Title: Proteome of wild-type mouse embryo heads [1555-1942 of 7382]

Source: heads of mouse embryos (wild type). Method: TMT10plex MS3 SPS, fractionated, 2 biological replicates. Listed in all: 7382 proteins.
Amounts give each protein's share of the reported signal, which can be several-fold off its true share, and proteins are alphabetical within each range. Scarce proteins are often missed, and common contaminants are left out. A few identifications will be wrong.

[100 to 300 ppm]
Aarsd1
Abr
Acads
Acbd3
Acot7
Acot9
Acox1
Acsl3
Actr1a
Acy1
Adpgk
Adss2
Agps
Aida
Akap13
Akt1
Aldh5a1
Ampd2
Anapc7
Apip
Apmap
Aprt
Arf6
Arhgap17
Arid1b
Armc6
Armc8
Arpc4
Asah1
Ascc3
Atg7
Atp5pf
Atp6v0a1
Bcr
Brd4
Bsg
Bub3
Cacna2d1
Cadm1
Capn6
Capza1
Cbx3
Cdc40
Cdkn2aip
Cebpz
Celf1
Celf2
Chaf1a
Chn1
Clns1a
Cnot10
Cog7
Col1a1
Col1a2
Col6a2
Cox5a
Cpd
Cpt2
Crabp2
Cracd
Crebbp
Crnkl1
Crot
Crybb1
Csnk1a1
Csrp1
Csrp2
Ctif
Ctsb
Cul4a
Cyc1
Cyfip2
Dazap1
Dbi
Dbnl
Dcaf7
Dcaf8
Dctn3
Ddah1
Ddx24
Ddx3x
Ddx47
Dhfr
Dhx57
Dkc1
Dlk1
Dnajc5
Dnajc9
Drg1
Dynll1
Dynlrb1
Eci1
Eed
Eefsec
Efl1
Ehbp1
Eif2d
Eif4enif1
Eif4h
Emilin1
Eml1
Ero1a
Erp29
Esf1
Etfdh
Evl
Ewsr1
Exoc2
Exoc5
Exoc6b
Exoc7
Fam3c
Fam98b
Fbln2
Fdft1
Fhl1
Fip1l1
Fkbp7
Fkbp9
Fnbp4
Frem2
Fsd1l
Fth1
Ftl1
Ftsj3
Gabpa
Galk1
Gatd3
Gc
Gigyf2
Glo1
Gns
Got1
Gpc1
Gpx7
Grb2
Gsk3a
Gtf2f2
Gys1
H1-4
H2bc3
Hars2
Haus7
Hccs
Hmcn1
Hmga2
Hmgcl
Hmox2
Hnrnph2
Hspa14
Idh3a
Igf1r
Ikbkb
Ints7
Ints8
Iqcb1
Irf2bp1
Irgq
Itga6
Ivns1abp
Kdm5b
Kif2c
Kpna2
Kpna3
L1cam
Larp4b
Llgl1
Lman1
Lman2
Lrpap1
Lrrc4b
Lrrc57
Lsm14a
Luc7l
Lypla2
Lzic
Mad1l1
Man1b1
Map1s
Map2k4
Map7d1
Mapk14
Mapk8ip3
Mapt
Mark3
Mbd3
Mccc1
Mcm3ap
Mcu
Med1
Med17
Med24
Mesd
Metap1
Mia2
Mogs
Morc2a
Mrps22
Mrps27
Mrps6
Mta2
Mtch1
Mtcl2
Myh8
Nacad
Nans
Napa
Nav1
Ncor1
Ncor2
Ndrg3
Ndufv1
Nherf1
Niban2
Nme1
Nop2
Nploc4
Nrbp1
Nrp2
Nt5c
Nub1
Nudcd1
Nup88
Nutf2
Osgep
Ostf1
Pacs1
Paf1
Pakap
Pald1
Pals2
Pard3
Pbk
Pbx1
Pccb
Pcnt
Pdlim1
Pea15
Pelo
Pepd
Pes1
Phax
Phldb1
Phyhipl
Picalm
Pik3c2a
Plcd1
Poglut2
Polb
Pole
Ppil1
Ppil2
Ppp1r21
Ppp4r2
Prkar2b
Prr12
Prrc2b
Psmb1
Pspc1
Ptcd3
Ptpa
Ptpn12
Ptprd
Pum2
Pycr3
Rab1a
Rab3gap1
Rabl6
Rac1
Ranbp6
Rars2
Rbbp4
Rbm10
Rbm22
Rbm27
Rbm28
Rbm8a
Reck
Relch
Rfc5
Ric8a
Robo1
Rock1
Rpl34
Rps5
Rptor
Rrm2
Rrp1b
S100a11
Sacs
Sec23b
Sec62
Senp3
Serpinf2
Sestd1
Setd3
Setdb1
Sh3bp1
Slc25a13
Slc25a24
Slc39a10
Slc4a1
Slfn9
Smarca1
Smc5
Smc6
Smg1
Smg6
Sms
Sncg
Snrpa1
Snx2
Snx3
Sorbs2
Spats2
Spcs2
Spta1
Sptb
Srek1
Srsf5
Stam
Stn1
Stoml2
Strn4
Stub1
Svil
Swap70
Synj1
Synrg
Tagln2
Tbca
Tbl3
Tcaf1
Terf2
Tfam
Thumpd3
Timeless
Timm50
Tiprl
Tm9sf3
Tmed10
Tmem119
Tmod2
Tmpo
Tomm34
Tomm40
Top3b
Tpx2
Trim24
Trmt1l
Trps1
Tsg101
Tuba4a
Tubb2b
Tubb6
Uaca
Uap1
Ube4a
Ubfd1
Ubqln1
Uchl5
Uqcrfs1
Usp3
Usp8
Utp15
Utp25
Vat1l
Vcam1
Vps13c
Vps35l
Vps36
Vps53
Wdr33
Wdr47
Wdr6
Wiz
Wnk1
Xab2
Xrn1
Yy1
Zc3h4
Zcchc8
Zfhx4
Zfp292
Zmym3
Znf423
Znf618
Zranb2